Title: IL1RAP, Interleukin 1 receptor accessory protein, Sus scrofa

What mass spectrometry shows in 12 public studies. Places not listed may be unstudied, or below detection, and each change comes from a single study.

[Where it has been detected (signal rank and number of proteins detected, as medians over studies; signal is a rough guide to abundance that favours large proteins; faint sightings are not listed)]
granulosa cells; #170 of 3100 (1 study)
blood plasma; #140 of 1000 (1 study)
blood serum; #170 of 320 (1 study)
anterior pituitary cells; #830 of 6400 (1 study)
pituitary gland; #2400 of 6400 (1 study)
pancreatic ductal organoids; #3400 of 8300 (1 study)
pancreas; #4400 of 6900 (1 study)
lung; #4200 of 6100 (1 study)

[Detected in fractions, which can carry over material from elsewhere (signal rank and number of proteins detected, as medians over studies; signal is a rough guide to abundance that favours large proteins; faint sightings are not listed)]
blood plasma, depleted of abundant proteins; #160 of 1100 (1 study)
seminal plasma, extracellular vesicles; #300 of 1700 (3 studies, 260 to 340)

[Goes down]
abdominal sepsis with early APRV vs sham laparotomy, in blood plasma of female Yorkshire pigs depleted of abundant proteins, 36 h into the experiment: 1.8-fold (n=4)